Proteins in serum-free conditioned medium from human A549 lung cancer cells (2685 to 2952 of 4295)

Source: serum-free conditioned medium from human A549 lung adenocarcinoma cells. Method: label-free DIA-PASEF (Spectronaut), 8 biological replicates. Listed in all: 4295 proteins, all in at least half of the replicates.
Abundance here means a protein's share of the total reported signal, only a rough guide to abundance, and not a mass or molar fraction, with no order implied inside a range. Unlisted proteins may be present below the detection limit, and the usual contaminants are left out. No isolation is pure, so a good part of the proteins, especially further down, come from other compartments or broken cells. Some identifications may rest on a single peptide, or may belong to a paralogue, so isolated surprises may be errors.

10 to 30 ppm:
Gene	Protein id	Protein name	Usual location
AAK1	Q2M2I8	AP2-associated protein kinase 1	cell membrane and membrane
ACADSB	P45954	Short/branched chain specific acyl-CoA dehydrogenase, mitochondrial	mitochondrion
ACIN1	Q9UKV3	Apoptotic chromatin condensation inducer in the nucleus	nucleus and nucleoplasm
ADAMTS12	P58397	A disintegrin and metalloproteinase with thrombospondin motifs 12	secreted and extracellular space
AGL	P35573	Glycogen debranching enzyme	cytoplasm
AGO2	Q9UKV8	Protein argonaute-2	cytoplasm and p-body
AK6	Q9Y3D8	Adenylate kinase isoenzyme 6	cytoplasm and nucleus
AP2S1	P53680	AP-2 complex subunit sigma	cell membrane and membrane
AP3D1	O14617	AP-3 complex subunit delta-1	cytoplasm and Golgi
ARHGAP35	Q9NRY4	Rho GTPase-activating protein 35	cytoplasm and cytoskeleton
ARIH2	O95376	E3 ubiquitin-protein ligase ARIH2	nucleus and cytoplasm
ARL1	P40616	ADP-ribosylation factor-like protein 1	Golgi and membrane
ATG16L1	Q676U5	Autophagy-related protein 16-1	cytoplasm and preautophagosomal structure membrane
ATP2A2	P16615	Sarcoplasmic/endoplasmic reticulum calcium ATPase 2	endoplasmic reticulum and sarcoplasmic reticulum membrane
AVEN	Q9NQS1	Cell death regulator Aven	endomembrane system
BAG3	O95817	BAG family molecular chaperone regulator 3	nucleus and cytoplasm
BAG5	Q9UL15	BAG family molecular chaperone regulator 5	
BAZ1B	Q9UIG0	Tyrosine-protein kinase BAZ1B	nucleus
BCL2L13	Q9BXK5	Bcl-2-like protein 13	mitochondrion and nucleus
BCR	P11274	Breakpoint cluster region protein	postsynaptic density and cell projection
BICD2	Q8TD16	Protein bicaudal D homolog 2	Golgi and cytoplasm
BLOC1S2	Q6QNY1	Biogenesis of lysosome-related organelles complex 1 subunit 2	cytoplasm and cytoskeleton
BOLA1	Q9Y3E2	BolA-like protein 1	mitochondrion
BOLA3	Q53S33	BolA-like protein 3	mitochondrion
BOP1	Q14137	Ribosome biogenesis protein BOP1	nucleus and nucleolus
BRD8	Q9H0E9	Bromodomain-containing protein 8	nucleus
C15orf40	Q8WUR7	UPF0235 protein C15orf40	
C9orf78	Q9NZ63	Splicing factor C9orf78	nucleus and chromosome
CAMK2D	Q13557	Calcium/calmodulin-dependent protein kinase type II subunit delta	cell membrane and sarcolemma
CASP8	Q14790	Caspase-8	cytoplasm and nucleus
CASTOR1	Q8WTX7	Cytosolic arginine sensor for mTORC1 subunit 1	cytoplasm and cytosol
CCDC22	O60826	Coiled-coil domain-containing protein 22	endosome and cytoplasm
CCDC50	Q8IVM0	Coiled-coil domain-containing protein 50	cytoplasm
CCNK	O75909	Cyclin-K	nucleus
CD58	P19256	Lymphocyte function-associated antigen 3	cell membrane
CDC123	O75794	Translation initiation factor eIF2 assembly protein	cytoplasm
CDC42SE2	Q9NRR3	CDC42 small effector protein 2	cytoplasm and cytoskeleton
CDCP1	Q9H5V8	CUB domain-containing protein 1	cell membrane and secreted
CDH13	P55290	Cadherin-13	cell membrane and cytoplasm
CDH17	Q12864	Cadherin-17	cell membrane
CHAC2	Q8WUX2	Glutathione-specific gamma-glutamylcyclotransferase 2	cytoplasm and cytosol
CHAMP1	Q96JM3	Chromosome alignment-maintaining phosphoprotein 1	nucleus and chromosome
CHURC1	Q8WUH1	Protein Churchill	
CIRBP	Q14011	Cold-inducible RNA-binding protein	nucleus and nucleoplasm
CKS2	P33552	Cyclin-dependent kinases regulatory subunit 2	
CLASP1	Q7Z460	CLIP-associating protein 1	cytoplasm and cytoskeleton
CLCC1	Q96S66	Chloride channel CLIC-like protein 1	endoplasmic reticulum
CMC4	P56277	Cx9C motif-containing protein 4	mitochondrion
COA4	Q9NYJ1	Cytochrome c oxidase assembly factor 4 homolog, mitochondrial	mitochondrion
CPN1	P15169	Carboxypeptidase N catalytic chain	secreted and extracellular space
CRLF3	Q8IUI8	Cytokine receptor-like factor 3	cytoplasm
CTNNB1	P35222	Catenin beta-1	cytoplasm and nucleus
CUL4A	Q13619	Cullin-4A	
CWC27	Q6UX04	Spliceosome-associated protein CWC27 homolog	nucleus
CWF19L1	Q69YN2	CWF19-like protein 1	
DDX23	Q9BUQ8	Probable ATP-dependent RNA helicase DDX23	nucleus and chromosome
DDX39A	O00148	ATP-dependent RNA helicase DDX39A	nucleus and cytoplasm
DHX29	Q7Z478	ATP-dependent RNA helicase DHX29	cytoplasm
DHX57	Q6P158	Putative ATP-dependent RNA helicase DHX57	
DNAJC1	Q96KC8	DnaJ homolog subfamily C member 1	endoplasmic reticulum and nucleus
DRG2	P55039	Developmentally-regulated GTP-binding protein 2	nucleus and cytoplasm
EHBP1L1	Q8N3D4	EH domain-binding protein 1-like protein 1	endosome
EIF1AD	Q8N9N8	Probable RNA-binding protein EIF1AD	nucleus
EPN3	Q9H201	Epsin-3	cytoplasm and perinuclear region
EPS15	P42566	Epidermal growth factor receptor substrate 15	cytoplasm and cell membrane
EPS8	Q12929	Epidermal growth factor receptor kinase substrate 8	cytoplasm and cell cortex
ERC1	Q8IUD2	ELKS/Rab6-interacting/CAST family member 1	cytoplasm and cytoskeleton
EXOC7	Q9UPT5	Exocyst complex component 7	cytoplasm and cytosol
EXOSC6	Q5RKV6	Exosome complex component MTR3	cytoplasm and nucleus
FAF1	Q9UNN5	FAS-associated factor 1	nucleus
FAP	Q12884	Prolyl endopeptidase FAP	cell surface and cell membrane
FBL	P22087	rRNA 2'-O-methyltransferase fibrillarin	nucleus and nucleolus
FBLN2	P98095	Fibulin-2	secreted and extracellular space
FERMT1	Q9BQL6	Fermitin family homolog 1	cytoplasm and cytoskeleton
FHL3	Q13643	Four and a half LIM domains protein 3	nucleus and cytoplasm
FJX1	Q86VR8	Four-jointed box protein 1	secreted
FREM2	Q5SZK8	FRAS1-related extracellular matrix protein 2	cell membrane
FSTL5	Q8N475	Follistatin-related protein 5	secreted
FTSJ3	Q8IY81	pre-rRNA 2'-O-ribose RNA methyltransferase FTSJ3	nucleus and nucleolus
FUT8	Q9BYC5	Alpha-(1,6)-fucosyltransferase	Golgi
GALNT14	Q96FL9	Polypeptide N-acetylgalactosaminyltransferase 14	Golgi
GGA1	Q9UJY5	ADP-ribosylation factor-binding protein GGA1	Golgi and endosome membrane
GINS4	Q9BRT9	DNA replication complex GINS protein SLD5	nucleus and chromosome
GIT1	Q9Y2X7	ARF GTPase-activating protein GIT1	cytoplasm and synapse
GLRX5	Q86SX6	Glutaredoxin-related protein 5, mitochondrial	mitochondrion
GOLGB1	Q14789	Golgin subfamily B member 1	Golgi
GOLIM4	O00461	Golgi integral membrane protein 4	Golgi and endosome membrane
GPHN	Q9NQX3	Gephyrin	postsynaptic cell membrane and cell membrane
HIKESHI	Q53FT3	Protein Hikeshi	cytoplasm and cytosol
HMGN1	P05114	Non-histone chromosomal protein HMG-14	nucleus and cytoplasm
HNRNPH2	P55795	Heterogeneous nuclear ribonucleoprotein H2	nucleus and nucleoplasm
HSD17B10	Q99714	3-hydroxyacyl-CoA dehydrogenase type-2	mitochondrion
HSD17B8	Q92506	(3R)-3-hydroxyacyl-CoA dehydrogenase	mitochondrion
HSDL2	Q6YN16	Hydroxysteroid dehydrogenase-like protein 2	peroxisome and mitochondrion
HSP90AA4P	Q58FG1	Putative heat shock protein HSP 90-alpha A4	cytoplasm
IK	Q13123	Protein Red	nucleus and nucleoplasm
IKBKG	Q9Y6K9	NF-kappa-B essential modulator	cytoplasm and nucleus
INAFM2	P0DMQ5	Putative transmembrane protein INAFM2	membrane
INF2	Q27J81	Inverted formin-2	cytoplasm and perinuclear region
ITSN2	Q9NZM3	Intersectin-2	cytoplasm
KIF14	Q15058	Kinesin-like protein KIF14	nucleus and cytoplasm
KIF2A	O00139	Kinesin-like protein KIF2A	cytoplasm and cytoskeleton
KIF2C	Q99661	Kinesin-like protein KIF2C	cytoplasm and cytoskeleton
KMT2A	Q03164	Histone-lysine N-methyltransferase 2A	nucleus
KYAT3	Q6YP21	Kynurenine--oxoglutarate transaminase 3	
LAMA1	P25391	Laminin subunit alpha-1	secreted and extracellular space
LAMB3	Q13751	Laminin subunit beta-3	secreted and extracellular space
LETM1	O95202	Mitochondrial proton/calcium exchanger protein	mitochondrion
LGI3	Q8N145	Leucine-rich repeat LGI family member 3	secreted and cytoplasmic vesicle
LIF	P15018	Leukemia inhibitory factor	secreted
LIG1	P18858	DNA ligase 1	nucleus
LSM14A	Q8ND56	Protein LSM14 homolog A	cytoplasm and p-body
LZIC	Q8WZA0	Protein LZIC	
M6PR	P20645	Cation-dependent mannose-6-phosphate receptor	lysosome
MAK16	Q9BXY0	Protein MAK16 homolog	nucleus and nucleolus
MANEA	Q5SRI9	Glycoprotein endo-alpha-1,2-mannosidase	Golgi
MAP2K3	P46734	Dual specificity mitogen-activated protein kinase kinase 3	
MAP7D3	Q8IWC1	MAP7 domain-containing protein 3	cytoplasm and cytoskeleton
MASP1	P48740	Mannan-binding lectin serine protease 1	secreted
MCCC2	Q9HCC0	Methylcrotonoyl-CoA carboxylase beta chain, mitochondrial	mitochondrion
MCMBP	Q9BTE3	Mini-chromosome maintenance complex-binding protein	nucleus
MDC1	Q14676	Mediator of DNA damage checkpoint protein 1	nucleus and chromosome
MEAK7	Q6P9B6	MTOR-associated protein MEAK7	membrane and cytoplasm
Mgu	P10746	Uroporphyrinogen-III synthase	cytoplasm and cytosol
MICAL3	Q7RTP6	[F-actin]-monooxygenase MICAL3	cytoplasm and cell cortex
MINDY3	Q9H8M7	Ubiquitin carboxyl-terminal hydrolase MINDY-3	nucleus
MMS19	Q96T76	MMS19 nucleotide excision repair protein homolog	nucleus and cytoplasm
MRE11	P49959	Double-strand break repair protein MRE11	nucleus and chromosome
MSTO1	Q9BUK6	Protein misato homolog 1	mitochondrion and cytoplasm
MTHFD1L	Q6UB35	Monofunctional C1-tetrahydrofolate synthase, mitochondrial	mitochondrion
MYO18A	Q92614	Unconventional myosin-XVIIIa	Golgi and cytoplasm
MYO1E	Q12965	Unconventional myosin-Ie	cytoplasm and cytoskeleton
NAPRT	Q6XQN6	Nicotinate phosphoribosyltransferase	cytoplasm and cytosol
NCAPG	Q9BPX3	Condensin complex subunit 3	nucleus and cytoplasm
NCBP2	P52298	Nuclear cap-binding protein subunit 2	nucleus and cytoplasm
NDUFAF2	Q8N183	NADH dehydrogenase [ubiquinone] 1 alpha subcomplex assembly factor 2	mitochondrion
NEDD4	P46934	E3 ubiquitin-protein ligase NEDD4	cytoplasm and nucleus
NELFB	Q8WX92	Negative elongation factor B	nucleus
NHSL3	Q9P206	NHS-like protein 3	
NOP14	P78316	Nucleolar protein 14	nucleus and nucleolus
NPTXR	O95502	Neuronal pentraxin receptor	membrane
NRBP1	Q9UHY1	Nuclear receptor-binding protein	cytoplasm and cell cortex
NSF	P46459	Vesicle-fusing ATPase	cytoplasm
NUDCD3	Q8IVD9	NudC domain-containing protein 3	
NUP205	Q92621	Nuclear pore complex protein Nup205	nucleus and nuclear pore complex
NUP58	Q9BVL2	Nucleoporin p58/p45	nucleus and nuclear pore complex
NUP98	P52948	Nuclear pore complex protein Nup98-Nup96	nucleus and nuclear pore complex
OAS3	Q9Y6K5	2'-5'-oligoadenylate synthase 3	cytoplasm and nucleus
OGT	O15294	UDP-N-acetylglucosamine--peptide N-acetylglucosaminyltransferase 110 kDa subunit	nucleus and cytoplasm
OPA1	O60313	Dynamin-like GTPase OPA1, mitochondrial	mitochondrion
OTULIN	Q96BN8	Ubiquitin thioesterase otulin	cytoplasm
PAAF1	Q9BRP4	Proteasomal ATPase-associated factor 1	
PC	P11498	Pyruvate carboxylase, mitochondrial	mitochondrion
PCBD2	Q9H0N5	Pterin-4-alpha-carbinolamine dehydratase 2	
PCDH1	Q08174	Protocadherin-1	cell junction and cell membrane
PCDHAC2	Q9Y5I4	Protocadherin alpha-C2	cell membrane
PCDHB8	Q9UN66	Protocadherin beta-8	cell membrane
PCSK6	P29122	Proprotein convertase subtilisin/kexin type 6	secreted and endoplasmic reticulum
PCYOX1	Q9UHG3	Prenylcysteine oxidase 1	lysosome
PCYT1A	P49585	Choline-phosphate cytidylyltransferase A	cytoplasm and cytosol
PDHB	P11177	Pyruvate dehydrogenase E1 component subunit beta, mitochondrial	mitochondrion
PDRG1	Q9NUG6	p53 and DNA damage-regulated protein 1	cytoplasm
PDS5B	Q9NTI5	Sister chromatid cohesion protein PDS5 homolog B	nucleus
PDXP	Q96GD0	Chronophin	cytoplasm and cytosol
PELP1	Q8IZL8	Proline-, glutamic acid- and leucine-rich protein 1	nucleus and nucleolus
PEX19	P40855	Peroxisomal biogenesis factor 19	cytoplasm and peroxisome
PGRMC2	O15173	Membrane-associated progesterone receptor component 2	membrane and nucleus
PHB1	P35232	Prohibitin 1	mitochondrion and nucleus
PLAT	P00750	Tissue-type plasminogen activator	secreted and extracellular space
PLRG1	O43660	Pleiotropic regulator 1	nucleus
POLD1	P28340	DNA polymerase delta catalytic subunit	nucleus
POMK	Q9H5K3	Protein O-mannose kinase	endoplasmic reticulum
POR	P16435	NADPH--cytochrome P450 reductase	endoplasmic reticulum
PRCC	Q92733	Proline-rich protein PRCC	nucleus
PRKAG1	P54619	5'-AMP-activated protein kinase subunit gamma-1	
PRKCA	P17252	Protein kinase C alpha type	cytoplasm and cell membrane
PRP4K	Q13523	Serine/threonine-protein kinase PRP4 homolog	nucleus and chromosome
PRPF31	Q8WWY3	U4/U6 small nuclear ribonucleoprotein Prp31	nucleus and cajal body
PRPSAP1	Q14558	Phosphoribosyl pyrophosphate synthase-associated protein 1	
PSMG3	Q9BT73	Proteasome assembly chaperone 3	
PTPN23	Q9H3S7	Tyrosine-protein phosphatase non-receptor type 23	nucleus and cytoplasm
PURB	Q96QR8	Transcriptional regulator protein Pur-beta	nucleus
RAD21	O60216	Double-strand-break repair protein rad21 homolog	nucleus and chromosome
RALY	Q9UKM9	RNA-binding protein Raly	nucleus
RASA1	P20936	Ras GTPase-activating protein 1	cytoplasm
RBCK1	Q9BYM8	RanBP-type and C3HC4-type zinc finger-containing protein 1	
RBM10	P98175	RNA-binding protein 10	nucleus
RBM14	Q96PK6	RNA-binding protein 14	nucleus and nucleolus
RBM25	P49756	RNA-binding protein 25	nucleus and cytoplasm
RELA	Q04206	Transcription factor p65	nucleus and cytoplasm
RGMB	Q6NW40	Repulsive guidance molecule B	cell membrane and membrane raft
RGS10	O43665	Regulator of G-protein signaling 10	cytoplasm and cytosol
RIPK1	Q13546	Receptor-interacting serine/threonine-protein kinase 1	cytoplasm and cell membrane
RMDN3	Q96TC7	Regulator of microtubule dynamics protein 3	mitochondrion and cytoplasm
RPL24	P83731	Large ribosomal subunit protein eL24	cytoplasm
RPL36AL	Q969Q0	Ribosomal protein eL42-like	cytoplasm
RPL7L1	Q6DKI1	Ribosomal protein uL30-like	
RPRD1A	Q96P16	Regulation of nuclear pre-mRNA domain-containing protein 1A	nucleus
RPS17	P08708	Small ribosomal subunit protein eS17	cytoplasm and nucleus
RRAGC	Q9HB90	Ras-related GTP-binding protein C	cytoplasm and nucleus
SAP30BP	Q9UHR5	SAP30-binding protein	nucleus
SAR1A	Q9NR31	Small COPII coat GTPase SAR1A	endoplasmic reticulum and Golgi
SCAMP3	O14828	Secretory carrier-associated membrane protein 3	membrane
SCYL2	Q6P3W7	SCY1-like protein 2	cytoplasmic vesicle and clathrin-coated vesicle
SEC16A	O15027	Protein transport protein Sec16A	endoplasmic reticulum and Golgi
SEC22B	O75396	Vesicle-trafficking protein SEC22b	endoplasmic reticulum and Golgi
SEMA7A	O75326	Semaphorin-7A	cell membrane
SF3B6	Q9Y3B4	Splicing factor 3B subunit 6	nucleus
SGTB	Q96EQ0	Small glutamine-rich tetratricopeptide repeat-containing protein beta	
SHC1	P29353	SHC-transforming protein 1	cytoplasm and cell junction
SHCBP1	Q8NEM2	SHC SH2 domain-binding protein 1	midbody and cytoplasm
SHPK	Q9UHJ6	Sedoheptulokinase	cytoplasm
SLC4A1AP	Q9BWU0	Kanadaptin	nucleus and cytoplasm
SMARCA5	O60264	SWI/SNF-related matrix-associated actin-dependent regulator of chromatin subfamily A member 5	nucleus and chromosome
SMARCE1	Q969G3	SWI/SNF-related matrix-associated actin-dependent regulator of chromatin subfamily E member 1	nucleus
SMYD5	Q6GMV2	Protein-lysine N-trimethyltransferase SMYD5	cytoplasm
SNAP25	P60880	Synaptosomal-associated protein 25	cytoplasm and perinuclear region
SNRPB2	P08579	U2 small nuclear ribonucleoprotein B''	nucleus
SNRPC	P09234	U1 small nuclear ribonucleoprotein C	nucleus
SNW1	Q13573	SNW domain-containing protein 1	nucleus
SPDL1	Q96EA4	Protein Spindly	cytoplasm and cytoskeleton
SPECC1L	Q69YQ0	Cytospin-A	cytoplasm and cytoskeleton
SPTBN4	Q9H254	Spectrin beta chain, non-erythrocytic 4	cytoplasm and cytoskeleton
SRP14	P37108	Signal recognition particle 14 kDa protein	cytoplasm
SRP54	P61011	Signal recognition particle subunit SRP54	nucleus and cytoplasm
SRP72	O76094	Signal recognition particle subunit SRP72	cytoplasm and endoplasmic reticulum
STK3	Q13188	Serine/threonine-protein kinase 3	cytoplasm and nucleus
STX4	Q12846	Syntaxin-4	cell membrane and cell projection
STX8	Q9UNK0	Syntaxin-8	membrane
STXBP1	P61764	Syntaxin-binding protein 1	cytoplasm and cytosol
SUCLA2	Q9P2R7	Succinate--CoA ligase [ADP-forming] subunit beta, mitochondrial	mitochondrion
SUMF1	Q8NBK3	Formylglycine-generating enzyme	endoplasmic reticulum
SUPV3L1	Q8IYB8	ATP-dependent RNA helicase SUPV3L1, mitochondrial	nucleus and mitochondrion
SVEP1	Q4LDE5	Sushi, von Willebrand factor type A, EGF and pentraxin domain-containing protein 1	secreted and nucleus
SYMPK	Q92797	Symplekin	cytoplasm and cytoskeleton
SZRD1	Q7Z422	SUZ RNA-binding domain-containing	
TACSTD2	P09758	Tumor-associated calcium signal transducer 2	membrane
TAF15	Q92804	TATA-binding protein-associated factor 2N	nucleus and cytoplasm
TBCC	Q15814	Tubulin-specific chaperone C	cytoplasm
TBL1XR1	Q9BZK7	F-box-like/WD repeat-containing protein TBL1XR1	nucleus
TIMM10	P62072	Mitochondrial import inner membrane translocase subunit Tim10	mitochondrion
TLE1	Q04724	Transducin-like enhancer protein 1	nucleus
TMBIM1	Q969X1	Protein lifeguard 3	membrane and lysosome
TMED8	Q6PL24	Protein TMED8	
TNPO3	Q9Y5L0	Transportin-3	nucleus and cytoplasm
TNXB	P22105	Tenascin-X	secreted and extracellular space
TONSL	Q96HA7	Tonsoku-like protein	nucleus and chromosome
TOR1AIP1	Q5JTV8	Torsin-1A-interacting protein 1	nucleus
TOR3A	Q9H497	Torsin-3A	cytoplasm and endoplasmic reticulum
TP53RK	Q96S44	EKC/KEOPS complex subunit TP53RK	cytoplasm and nucleus
TRIP11	Q15643	Thyroid receptor-interacting protein 11	Golgi and cytoplasm
TTLL12	Q14166	Tubulin--tyrosine ligase-like protein 12	cytoplasm and midbody
TXNDC15	Q96J42	Thioredoxin domain-containing protein 15	cell projection and cilium membrane
TXNDC9	O14530	Thioredoxin domain-containing protein 9	cytoplasm and nucleus
TYW5	A2RUC4	tRNA wybutosine-synthesizing protein 5	
UBE2B	P63146	Ubiquitin-conjugating enzyme E2 B	cell membrane and nucleus
UBE2O	Q9C0C9	(E3-independent) E2 ubiquitin-conjugating enzyme	cytoplasm and nucleus
UQCR10	Q9UDW1	Cytochrome b-c1 complex subunit 9	mitochondrion
USP10	Q14694	Ubiquitin carboxyl-terminal hydrolase 10	cytoplasm and nucleus
USP24	Q9UPU5	Ubiquitin carboxyl-terminal hydrolase 24	
VAMP7	P51809	Vesicle-associated membrane protein 7	cytoplasmic vesicle and secretory vesicle membrane
VRK1	Q99986	Serine/threonine-protein kinase VRK1	nucleus and cytoplasm
WDR18	Q9BV38	WD repeat-containing protein 18	nucleus and nucleolus
WDR45B	Q5MNZ6	WD repeat domain phosphoinositide-interacting protein 3	preautophagosomal structure and lysosome
XRCC1	P18887	DNA repair protein XRCC1	nucleus and chromosome
XRCC4	Q13426	DNA repair protein XRCC4	nucleus and chromosome
YTHDF3	Q7Z739	YTH domain-containing family protein 3	cytoplasm and cytosol
ZNF638	Q14966	Zinc finger protein 638	nucleus